**Mrps16 (Small ribosomal subunit protein bS16m), Mus musculus**

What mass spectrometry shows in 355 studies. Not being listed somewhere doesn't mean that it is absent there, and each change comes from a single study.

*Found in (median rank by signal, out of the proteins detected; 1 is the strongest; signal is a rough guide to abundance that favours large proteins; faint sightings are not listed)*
- hepatoma cells; no. 820 of 8600 (1 study)
- Hepa 1-6 cells; no. 730 of 6100 (2 studies, 720 to 750)
- intestinal crypts; no. 610 of 4100 (1 study)
- glomerulus; no. 1300 of 7400 (2 studies, 1000 to 1500)
- Neuro-2a cells; no. 1400 of 6900 (3 studies, 1200 to 3000)
- J774A.1 cells; no. 1300 of 5900 (1 study)
- BMA3.1A7 cells; no. 1300 of 5500 (1 study)
- Pfa1 cells; no. 1100 of 4100 (1 study)
- intestinal epithelial cells; no. 1500 of 7300 (1 study)
- pancreatic epithelial cells; no. 1300 of 5400 (1 study)
- immortalized bone marrow-derived macrophages; no. 1300 of 5100 (3 studies, 1300 to 2000)
- embryo; no. 1400 of 5700 (1 study)
- pancreatic cancer cells; no. 1600 of 7100 (1 study)
- C2C12 myotubes; no. 1400 of 5300 (2 studies, 620 to 2200)
- hematopoietic progenitor cells; no. 1600 of 6600 (1 study)
- mIMCD-3 cells; no. 1400 of 5100 (2 studies, 810 to 2000)
- RAW264.7 cells; no. 1500 of 5300 (3 studies, 1300 to 3100)
- brown adipose tissue; no. 1500 of 5300 (7 studies, 1100 to 2800)
- liver-recruited macrophages; no. 1400 of 4600 (1 study)
- head; no. 1700 of 5800 (1 study)
- intestinal organoids; no. 1600 of 5300 (2 studies, 1400 to 1800)
- kidney tubules; no. 1800 of 6100 (2 studies, 1800 to 1900)
- MEF cells; no. 1700 of 5100 (1 study)
- embryonic fibroblasts; no. 2000 of 6600 (14 studies, middle half 1600 to 2600)
- B16-F10 cells; no. 2100 of 7400 (1 study)
- CD8+ T cells; no. 2100 of 6800 (12 studies, middle half 1600 to 3100)
- skeletal muscle fibers; no. 1100 of 1800 (1 study)
- BV-2 cells; no. 2000 of 6200 (3 studies, 1600 to 2400)
- right ventricle; no. 1800 of 5000 (2 studies, 1400 to 2200)
- cultured hippocampal neurons; no. 1700 of 4400 (1 study)
- primary hepatocytes; no. 1900 of 4900 (2 studies, 1800 to 2000)
- heart infarct border zone; no. 1500 of 2900 (1 study)
- stomach; no. 2400 of 8000 (2 studies, 2100 to 2700)
- cardiomyocytes; no. 2100 of 5800 (2 studies, 1500 to 2600)
- intestine; no. 2400 of 7600 (3 studies, 2300 to 2500)
- Y1 cells; no. 1600 of 3400 (1 study)
- primary neurons; no. 2600 of 9200 (1 study)
- proximal colon; no. 2100 of 5900 (1 study)
- kidney medullary cells; no. 1800 of 4200 (1 study)
- distal colon; no. 2200 of 6000 (1 study)
- left ventricle; no. 2000 of 4900 (4 studies, 1600 to 2700)
- primary myoblasts; no. 2000 of 5000 (2 studies, 1700 to 2300)
- NIH-3T3 cells; no. 2100 of 5500 (4 studies, 1100 to 2600)
- colon; no. 2600 of 8200 (4 studies, 2400 to 3700)
- adipose tissue; no. 2300 of 6500 (1 study)
- Hoxb8 progenitor cells; no. 2000 of 4800 (1 study)
- gastrocnemius muscle; no. 2000 of 4700 (2 studies, 1100 to 2800)
- gastric epithelial cells; no. 1900 of 4400 (1 study)
- Ba/F3 cells; no. 2100 of 5300 (2 studies, 1700 to 2500)
- heart; no. 1900 of 4300 (20 studies, middle half 1600 to 2200)
- ileum; no. 2300 of 6100 (1 study)
- AML12 cells; no. 2200 of 5800 (2 studies, 1900 to 2600)
- skeletal muscle; no. 2200 of 5600 (4 studies, 2100 to 2600)
- small intestine; no. 2500 of 6900 (1 study)
- KP-1 cells; no. 1900 of 3600 (1 study)
- hippocampal neurons; no. 2700 of 7300 (2 studies, 2600 to 2700)
- spinal cord stem cell cultures; no. 2200 of 4900 (1 study)
- N9 microglia; no. 2500 of 6300 (1 study)
- blood progenitor cells; no. 2900 of 8300 (1 study)
- spinal cord neural stem cells; no. 2400 of 5400 (1 study)
- heart left ventricle; no. 2200 of 4600 (2 studies, 1700 to 2600)
- Purkinje cells; no. 1700 of 2600 (1 study)
- muscle stem cells; no. 2700 of 6900 (1 study)
- colon epithelium (Mus musculus with Citrobacter rodentium); no. 2600 of 6300 (1 study)
- liver; no. 2500 of 5700 (50 studies, middle half 1900 to 3100)
- small cell lung cancer cells; no. 2500 of 5700 (1 study)
- soleus muscle; no. 2400 of 5000 (3 studies, 1700 to 2600)
- C2C12 cells; no. 2600 of 6100 (2 studies, 1600 to 3700)
- kidney; no. 2600 of 5700 (17 studies, middle half 2000 to 3200)
- IMG microglial cells; no. 3000 of 7700 (2 studies, 2900 to 3000)
- cerebral cortex; no. 2800 of 7000 (5 studies, 2700 to 6000)
- macrophages; no. 2500 of 5500 (2 studies, 2400 to 2600)
- colon epithelial cells; no. 2600 of 5800 (4 studies, 1500 to 4300)
- hepatocytes; no. 2100 of 3900 (5 studies, 720 to 2400)
- subcutaneous adipose tissue; no. 3200 of 8700 (1 study)
- small intestine epithelium; no. 2200 of 4200 (2 studies, 2200 to 2300)
- quadriceps muscle; no. 2400 of 4700 (2 studies, 1900 to 2800)
- thymus; no. 2700 of 5800 (2 studies, 2400 to 2900)
- cortical cultures (Mus musculus with Human alphaherpesvirus 1); no. 2300 of 4100 (1 study)
- gonadal white adipocytes; no. 3100 of 7600 (1 study)
- MH22a cells; no. 2900 of 6300 (1 study)
- CD4+ T cells; no. 3000 of 7100 (7 studies, 2100 to 3200)
- splenic red pulp macrophages; no. 2900 of 6400 (1 study)
- CGR8 cells; no. 2800 of 6000 (1 study)
- lung adenocarcinoma cells; no. 2700 of 5500 (1 study)
- pluripotent stem cells; no. 3000 of 7000 (1 study)
- Pfa1 embryonic fibroblasts; no. 1900 of 2800 (1 study)
- osteoclasts; no. 2200 of 3400 (1 study)
- brain; no. 3100 of 6700 (15 studies, middle half 2600 to 3700)
- fibroblasts; no. 3000 of 6400 (2 studies, 2700 to 3300)
- LLC cells; no. 2800 of 5500 (1 study)
- pancreas; no. 3300 of 7400 (2 studies, 2300 to 4300)
- epididymal white adipose tissue; no. 3100 of 6700 (2 studies, 1900 to 4300)
- cortical neurons; no. 3000 of 6000 (5 studies, 2100 to 5400)
- bone marrow-derived macrophages; no. 3100 of 6300 (5 studies, 1900 to 4600)
- visceral adipose tissue; no. 3600 of 8700 (1 study)
- alveolar macrophages; no. 2500 of 4000 (1 study)
- retina; no. 2800 of 5300 (2 studies, 1900 to 3800)
- T cells; no. 3100 of 6100 (3 studies, 2800 to 3300)
- cancer-associated fibroblasts; no. 2900 of 5500 (1 study)
- femur; no. 3100 of 6200 (1 study)
- left atrium; no. 2900 of 5300 (2 studies)
- fetal liver HSPCs; no. 2400 of 3800 (1 study)
- immortalized macrophages; no. 2800 of 4900 (1 study)
- embryonic stem cells; no. 2800 of 5000 (21 studies, middle half 1900 to 3000)
- dorsal root ganglion; no. 3800 of 8800 (2 studies)
- right atrium; no. 3000 of 5500 (1 study)
- skin fibroblasts; no. 3000 of 5400 (1 study)
- LM3 cells; no. 3100 of 5800 (1 study)
- kidney glomerulus; no. 3900 of 8800 (1 study)
- hippocampus; no. 3300 of 6300 (12 studies, middle half 2900 to 3700)
- astrocytes; no. 3300 of 6200 (1 study)
- NSC-34 cells; no. 3300 of 6300 (1 study)
- activated B cells; no. 3700 of 7800 (2 studies, 3300 to 4100)
- spleen; no. 3800 of 8200 (6 studies, 2700 to 5300)
- cytotoxic T cells; no. 3400 of 6600 (5 studies, 2400 to 3600)
- forearm bone; no. 3400 of 6400 (1 study)
- cortical cultures; no. 2800 of 4200 (1 study)
- T-cell blasts; no. 2700 of 4100 (1 study)
- cerebellum; no. 3400 of 6300 (4 studies, 3100 to 3700)
- gastruloids; no. 3000 of 5000 (1 study)
- colon (Mus musculus with Citrobacter rodentium); no. 2900 of 4700 (1 study)
- posterior presomitic mesoderm; no. 3700 of 7400 (1 study)
- GT1-7 cells; no. 2800 of 4200 (1 study)
- hypothalamus; no. 3400 of 6300 (3 studies, 3300 to 3400)
- bEnd.3 cells; no. 3200 of 5300 (2 studies, 2600 to 3700)
- somites; no. 3700 of 7500 (1 study)
- CLU177 cells; no. 2800 of 4100 (1 study)
- prefrontal cortex; no. 3100 of 5100 (3 studies, 2800 to 3300)
- retinal progenitor cells; no. 3000 of 4700 (1 study)
- spermatogonia; no. 3400 of 5900 (2 studies, 2300 to 4500)
- anterior presomitic mesoderm; no. 3800 of 7500 (1 study)
- striatum; no. 3600 of 6500 (3 studies, 3200 to 5100)
- lymph node T cells; no. 3800 of 7000 (1 study)
- nucleus accumbens; no. 3300 of 5400 (1 study)
- cultured microglia; no. 3800 of 7000 (1 study)
- B16 cells; no. 3400 of 5600 (1 study)
- diaphragm; no. 3600 of 6100 (1 study)
- γδT17 cells; no. 3600 of 6100 (1 study)
- E0771 cells; no. 3600 of 6000 (1 study)
- lung; no. 3800 of 6600 (5 studies, 1800 to 4700)
- peritoneal macrophages; no. 4000 of 6800 (1 study)
- pancreatic islets; no. 4100 of 7200 (2 studies, 3600 to 4700)
- Th2 cells; no. 4100 of 7100 (1 study)
- spinal cord macrophages; no. 4500 of 8400 (1 study)
- B cells; no. 4100 of 6800 (2 studies, 4000 to 4100)
- pelvis; no. 4000 of 6100 (1 study)
- AML cells; no. 3800 of 5600 (1 study)
- ovary; no. 4600 of 7900 (1 study)
- bone marrow inflammatory monocytes; no. 4300 of 6700 (1 study)
- brain endothelial cells; no. 4200 of 6400 (2 studies, 3800 to 4600)
- thalamus; no. 5000 of 8800 (1 study)
- spermatocytes; no. 4600 of 7000 (1 study)
- testis; no. 5000 of 8400 (3 studies, 2900 to 6200)
- lung fibroblasts; no. 4600 of 7100 (1 study)
- MutuDC cells; no. 4400 of 6400 (1 study)
- round spermatids; no. 4600 of 7000 (1 study)
- mast cells; no. 4500 of 6600 (1 study)
- cortical astrocytes; no. 4500 of 6500 (1 study)
- microglia; no. 5000 of 8000 (2 studies, 3900 to 6200)
- MIN6 cells; no. 5400 of 8300 (1 study)
- glomeruli; no. 6500 of 9700 (1 study)

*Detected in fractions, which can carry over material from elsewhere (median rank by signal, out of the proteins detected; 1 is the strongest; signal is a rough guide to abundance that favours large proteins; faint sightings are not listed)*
- brown adipocytes, mitochondria; no. 270 of 3200 (1 study)
- small intestinal epithelial cells, membranes; no. 610 of 6400 (1 study)
- heart, mitochondria; no. 380 of 1700 (1 study)
- hepatic stellate cells, membranes; no. 610 of 3900 (1 study)
- mesothelial cells, membranes; no. 840 of 6000 (1 study)
- brown adipose tissue, mitochondria; no. 730 of 4300 (1 study)
- bone marrow, membranes; no. 1400 of 8500 (1 study)
- cortical neuron soma, soma; no. 1300 of 5800 (1 study)
- kidney, nuclear extract; no. 1600 of 7200 (1 study)

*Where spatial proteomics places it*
- mitochondrion; liver, E14TG2a cells

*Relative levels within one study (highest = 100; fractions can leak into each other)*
- left ventricle 100, right ventricle 75, left atrium 46, right atrium 35
- kidney 100, lung 50, thymus 23, spleen 20
- morula 100, MII oocytes 70, blastocyst 19
- BV-2 cells 100, microglia 19, cultured microglia 17
- kidney 100, liver 88, brain 56
- dorsal spinal cord 100, dorsal root ganglion 76, paw skin 41, sciatic nerve 26
- fractions of 4T1 cells: motile vesicles 100, blebbisomes 67, 2800 g pellet 17, large extracellular vesicles 6, down to small extracellular vesicles 1

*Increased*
- Myc knockout vs control [splenic follicular B cells from mice, sorted and activated in culture with anti-IgM and IL-4 for 24 h]: 1.6x (n=3)
- LPS + IL-4 stimulation vs naive [primary B cells from mouse lymph nodes, activated in culture]: 3.2x (n=3)
- LPS and IL-4 (24 h) vs naive [CD19+ B cells sorted from lymph nodes of adult C57BL/6 mice]: 1.5x (n=3)
- anti-CD40 + IL-4 (40 h) vs naive [B cells purified from lymph nodes of adult C57BL/6 mice]: 1.6x (n=3)
- anti-IgM (40 h) vs naive [B cells purified from lymph nodes of adult C57BL/6 mice]: 2x (n=3)
- anti-IgM + anti-CD40 (40 h) vs naive [B cells purified from lymph nodes of adult C57BL/6 mice]: 2x (n=3)
- anti-IgM + anti-CD40 + IL-4 (40 h) vs naive [B cells purified from lymph nodes of adult C57BL/6 mice]: 2x (n=3)
- anti-IgM + IL-4 (40 h) vs naive [B cells purified from lymph nodes of adult C57BL/6 mice]: 1.8x (n=3)
- GATA-2 -77 enhancer mutant vs wild type [FACS-sorted blood progenitor cells from mice]: 1.6x (n=3)
- methyl beta-cyclodextrin (24 h) vs vehicle [membrane fraction of bone marrow cells from INR leukemic mice cultured ex vivo]: 1.7x (n=3)
- chronic inflammation vs control, in CD11b-low precursors [Ly6C-high CD11b-low monocytes (homeostatic osteoclast precursors) sorted from bone marrow of mice]: 2.1x (n=4)
- CYLD-deficient vs wild-type, day 4 of reprogramming [mouse embryonic fibroblasts and early iPSC colonies during reprogramming with Yamanaka factors]: 1.6x (n=3)
- day 3 vs day 0 of reprogramming, CYLD-deficient [mouse embryonic fibroblasts and early iPSC colonies during reprogramming with Yamanaka factors]: 1.7x (n=3)
- Lonp1 siRNA knockdown (48 h) vs non-targeting siRNA [immortalized mouse embryonic fibroblasts]: 1.9x (n=3)
- Clpp knockout plus Lonp1 knockdown vs control [immortalized mouse embryonic fibroblasts]: 2.1x (n=3)
- Lonp1 siRNA knockdown vs non-targeting siRNA, both in Clpp knockout cells [immortalized mouse embryonic fibroblasts]: 1.5x (n=3)
- CLPP siRNA vs control, both treated with 1.5 mM IMT for 48 h [mouse embryonic fibroblasts]: 1.8x (n=4)
- COX10 knockout vs wild type [gastrocnemius muscle of adult male mice]: 5.3x (n=3)
- Mterf4 knockout vs control [Percoll-purified mitochondria from hearts of mice]: 3.1x (n=4)
- Lrpprc knockout vs control [Percoll-purified mitochondria from hearts of mice]: 2.4x (n=3)
- Lrpprc knockout vs control at 7 weeks of age [Percoll-purified mitochondria from hearts of mice]: 1.6x (n=4)
- CMTR1 conditional knockout (Emx1-Cre) vs wild type [hippocampus of 10-week-old male mice]: 1.4x (n=4)
- 4 weeks vs 1 week of age [kidney of C57BL/6J mice]: 1.6x (n=10)
- NPLC0393 vs no NPLC0393, both with CCl4 [liver of male C57BL/6 mice]: 1.3x (n=3)
- liver-specific Lonp1 knockout vs wild type [liver of mice]: 2.4x (n=3)
- cold (5 °C) vs thermoneutral (30 °C), 3 weeks [subcutaneous white adipose tissue of male C57BL/6J mice]: 3.1x (n=5)

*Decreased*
- rapamycin vs no rapamycin, both with anti-IgM + anti-CD40 + IL-4 [primary B cells from mouse lymph nodes, activated in culture]: 1.5x (n=3)
- Compound 27 Elovl1 inhibitor (7 days) vs vehicle [membrane fraction of bone marrow cells from INR leukemic mice co-cultured with bone marrow endothelial cells]: 1.6x (n=3)
- sorafenib vs DMSO [C2C12 mouse myotubes]: 1.6x (n=3)
- DSS colitis day 80 vs healthy [decellularized extracellular matrix of colon from mice]: 25x (n=5)
- Usp30 knockout vs wild type, IL-2 maintained [in vitro activated cytotoxic T lymphocytes from mouse, maintained in IL-2]: 2.8x (n=4)
- Usp30 knockout vs wild type, both restimulated with anti-CD3 for 4.5 h [in vitro activated cytotoxic T lymphocytes from mouse, maintained in IL-2]: 2.7x (n=4)
- Usp30 knockout vs wild type, both restimulated with anti-CD3 for 4.5 h plus cycloheximide [in vitro activated cytotoxic T lymphocytes from mouse, maintained in IL-2]: 3.6x (n=4)
- 1.5 mM IMT (48 h) vs untreated control [mouse embryonic fibroblasts]: 2.4x (n=4)
- 2iL to serum/LIF for 3 days vs 2iL [mouse E14Tg2a embryonic stem cells]: 1.6x (n=3)
- dTAG-V1 (24 h) vs DMSO [ZFP143-FKBP knock-in E14 mouse embryonic stem cells]: 1.9x (n=4)
- heterozygous Chchd10 mutant knock-in vs wild type [heart tissue of mice]: 1.5x (n=4)
- Polrmt knockout vs control [Percoll-purified mitochondria from hearts of mice]: 3.4x (n=9)
- Twnk knockout vs control [Percoll-purified mitochondria from hearts of mice]: 2x (n=3)
- day 4 neutrophils vs day 0 progenitors, control cells [neutrophils differentiated from mouse Hoxb8 cells for 4 days vs mouse Hoxb8 cell-derived progenitors, before differentiation]: 1.8x (n=3)
- late 1-cell embryo vs MII oocyte [mouse oocytes and preimplantation embryos]: quantified only in MII oocyte (n=3)
- IMT vs vehicle, both on a chow diet [liver tissue of adult male C57BL/6N mice on a chow diet]: 3.1x (n=3)
- IMT vs vehicle, both on a high-fat diet [liver tissue of adult male C57BL/6N mice on a high-fat diet]: 3.4x (n=3)
- IMT vs vehicle, both on a chow diet [ultrapure mitochondria isolated from liver of adult male C57BL/6N mice on a chow diet]: 4x (n=3)
- IMT vs vehicle, both on a high-fat diet [ultrapure mitochondria isolated from liver of adult male C57BL/6N mice on a high-fat diet]: 5.8x (n=3)
- LPS vs untreated, in ROSA control knockout cells [RAW264.7-Dox-Cas9 mouse macrophage cells with Cas9 induced by doxycycline]: 1.5x (n=3)
- Pkp2 conditional knockout vs control [right ventricle of mice]: 1.5x (n=5)
- CAG-TFAM overexpression vs control [skeletal muscle of C57BL/6N mice]: 3.3x (n=4)

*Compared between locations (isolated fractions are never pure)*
- MoVes vs small EVs [extracellular vesicles from mouse 4T1 breast cancer cells]: 180x higher (n=3)
- MoVes vs large EVs [extracellular vesicles from mouse 4T1 breast cancer cells]: 14x higher (n=3)
- kidney vs brain [Mus musculus]: 1.8x higher (n=2)
- kidney vs liver, ZT4 [Mus musculus nuclear extract]: 1.6x higher (n=3)
- kidney vs liver, ZT7 [Mus musculus nuclear extract]: 1.6x higher (n=3)
- left atrium vs left ventricle [heart tissue of mice]: 2.2x lower (n=3)
- liver vs brain [Mus musculus]: 1.5x higher (n=2)
- lung vs kidney [Mus musculus]: 2.3x lower (n=3)
- lung vs liver, ZT7 [Mus musculus nuclear extract]: 2.6x lower (n=3)
- lung vs liver, ZT10 [Mus musculus nuclear extract]: 3.7x lower (n=3)
- nucleus vs cytosol [mouse neural stem cells]: 1.5x higher (n=4)
- right atrium vs right ventricle [heart tissue of mice]: 2x lower (n=3)